## Val-Glu

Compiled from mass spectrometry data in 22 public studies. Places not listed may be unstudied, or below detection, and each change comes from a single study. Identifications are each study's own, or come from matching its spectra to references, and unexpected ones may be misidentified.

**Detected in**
  stool (Homo sapiens): 2 studies
  feces (Homo sapiens): 2 studies
  whole plant (Arabidopsis thaliana): 1 study
  cultured cells (Eggerthella lenta): 1 study
  cultured cells (Fusobacterium nucleatum): 1 study
  MDA-MB-231 cells (Homo sapiens): 1 study
  A549 cells (Homo sapiens): 1 study
  A549 cells (Homo sapiens with Rickettsia parkeri): 1 study
  liver (Homo sapiens): 1 study
  jejunum lumen (Homo sapiens): 1 study
  intestinal lumen (Homo sapiens): 1 study
  cultured cells (Lacticaseibacillus casei): 1 study
  pancreatic islets (Mus musculus): 1 study
  small intestinal content (Mus musculus): 1 study
  hippocampus (Mus musculus): 1 study
  hypothalamus (Mus musculus): 1 study
  medulla (Mus musculus): 1 study
  midbrain (Mus musculus): 1 study
  olfactory bulb (Mus musculus): 1 study
  pons (Mus musculus): 1 study
  thalamus (Mus musculus): 1 study
  basal ganglia (Mus musculus): 1 study
  cecal contents (Mus musculus): 1 study
  cecal contents (Mus musculus with Eggerthella lenta): 1 study
  large intestine contents (Mus musculus): 1 study
  large intestine contents (Mus musculus with Eggerthella lenta): 1 study
  small intestine contents (Mus musculus): 1 study
  small intestine contents (Mus musculus with Eggerthella lenta): 1 study
  cultured cells (Pseudomonas aeruginosa): 1 study
  cultured cells (Saccharomyces cerevisiae): 1 study
  fruit endocarp (Solanum lycopersicum): 1 study
  cultured cells (Vibrio cholerae): 1 study
  sewage sludge (microbial community): 1 study

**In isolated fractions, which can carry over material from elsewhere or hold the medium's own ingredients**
  root exudate (Avena barbata): 1 study
  cultured cells, culture medium (Staphylococcus aureus): 1 study

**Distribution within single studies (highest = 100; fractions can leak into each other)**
  Mus musculus: cerebellum 100, medulla 97, pons 72, midbrain 67, down to hippocampus 42

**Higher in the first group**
  age 6 months vs birth — feces of infants and young children — 1.8x (n=40)
  age 24 months vs birth — feces of infants and young children — 2.3x (n=40)

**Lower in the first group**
  48 h vs 6 h of growth in Mega medium — anaerobic liquid cultures of Fusobacterium nucleatum (cells and medium) — 1.7x (n=3)